**RpLP0 – Large ribosomal subunit protein uL10, Drosophila melanogaster**

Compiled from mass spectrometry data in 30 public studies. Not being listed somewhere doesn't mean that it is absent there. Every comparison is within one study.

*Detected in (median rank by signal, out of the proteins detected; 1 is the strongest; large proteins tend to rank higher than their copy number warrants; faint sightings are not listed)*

embryo — rank 15 of 1600 (1 study)
prepupa — rank 44 of 6900 (1 study)
S2R+ cells — rank 46 of 4200 (1 study)
larva — rank 63 of 5100 (2 studies, 22 to 100)
S2 cells — rank 42 of 1400 (1 study)
S2 cells (Drosophila melanogaster with Cricket paralysis virus) — rank 38 of 750 (2 studies, 35 to 40)
male accessory gland — rank 69 of 1500 (1 study)
testis — rank 150 of 5700 (1 study)
trachea — rank 79 of 700 (1 study)
flight muscle — rank 150 of 2200 (1 study)
midgut — rank 120 of 1400 (3 studies, 63 to 200)
whole body — rank 170 of 2500 (4 studies, 61 to 450)
head — rank 280 of 4600 (4 studies, 260 to 580)
female reproductive tract — rank 180 of 1700 (1 study)
preblastoderm embryo extract — rank 500 of 2500 (1 study)

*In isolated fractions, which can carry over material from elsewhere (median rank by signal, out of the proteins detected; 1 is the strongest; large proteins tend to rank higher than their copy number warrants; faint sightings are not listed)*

embryo, nucleus — rank 12 of 3600 (1 study)
S2 cells, lipid droplets — rank 20 of 4100 (1 study)
L2-4 cells, final pellet — rank 21 of 3300 (1 study)
L2-4 cells, cytoplasm — rank 23 of 3300 (1 study)
L2-4 cells, membranes — rank 25 of 3900 (1 study)
L2-4 cells, soluble nuclear extract — rank 28 of 3800 (1 study)
L2-4 cells, chromatin — rank 34 of 3400 (1 study)
Kc167 cells, nucleus — rank 35 of 3600 (1 study)
embryo, nuclear matrix — rank 190 of 1300 (1 study)
brain, mitochondria — rank 260 of 2000 (1 study)

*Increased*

salm knockdown vs wild type, in indirect flight muscles of adult Drosophila melanogaster: 1.5× (n=2)

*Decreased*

lgl mutant vs wild type, at 18 h, in heads of adult Drosophila melanogaster: 2.3× (n=3)

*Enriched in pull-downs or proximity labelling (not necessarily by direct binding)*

Golgi Mgat2-TurboID vs lacZ without TurboID, in NeutrAvidin pull-downs of biotinylated proteins from fat body of non-ablated Drosophila melanogaster larvae, sampled at the 0 h time point: 2.2× (n=3)
HA-LUBEL 1-872 pull-down vs LacZ control, in anti-HA pull-downs from body-wall carcass of third-instar Drosophila melanogaster larvae expressing the transgene in muscle (Mef2-GAL4): 8.7× (n=2)